Title: RDM16 – Protein RDM16 in Arabidopsis thaliana [Q9C7E7]

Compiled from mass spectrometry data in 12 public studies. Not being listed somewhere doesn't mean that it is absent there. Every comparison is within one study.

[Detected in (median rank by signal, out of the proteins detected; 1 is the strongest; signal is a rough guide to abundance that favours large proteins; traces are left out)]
* seedling; #2500 of 5400 (3 studies, 1600 to 3400)
* cell suspension culture; #2800 of 4800 (1 study)
* seed; #5000 of 7800 (1 study)
* whole plant; #6800 of 10000 (1 study)

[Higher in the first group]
* Arabidopsis thaliana suspension cell cultures; phosphate vs phosphate-starved: 2.9× (n=4)
* Arabidopsis thaliana suspension cell cultures; phosphate vs phosphite: 1.9× (n=4)
* leaves of mature rosette of Arabidopsis thaliana; ciaf1-1 mutant vs wild type Col-0: 1.3× (n=2)

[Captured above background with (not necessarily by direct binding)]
* anti-GFP pull-downs from nuclear extracts of induced inflorescences of Arabidopsis thaliana pSPL:SPL-GFP pAP1:AP1-GR ap1 cal plants at 9 days after induction vs nuclear extracts of induced inflorescences of Arabidopsis thaliana pSPL:SPL-GFP pAP1:AP1-GR ap1 cal plants at 9 days after induction; SPL-GFP anti-GFP pull-down vs input: 5.7× (n=4)
* streptavidin pull-downs from 10-day-old Arabidopsis thaliana seedlings; ACINUS-TurboID vs TurboID-YFP control: 11× (n=3)
* streptavidin pull-downs from 10-day-old Arabidopsis thaliana seedlings; PININ-TurboID vs TurboID-YFP control: 7.1× (n=3)
* streptavidin pull-downs from 10-day-old Arabidopsis thaliana seedlings; SR45-TurboID vs TurboID-YFP control: 24× (n=3)
* streptavidin pull-downs from biotin-treated Arabidopsis thaliana seedlings expressing TurboID fusions; RSB-TurboID pull-down vs YFP-TurboID control: 11× (n=3)
* streptavidin pull-downs from 7-day-old Arabidopsis thaliana seedlings expressing TurboID-Venus-ROP6 vs streptavidin pull-downs from 7-day-old Arabidopsis thaliana seedlings expressing TurboID-YFP; TurboID-ROP6 pull-down vs TurboID-YFP alone, both IAA-treated: 2.6× (n=3)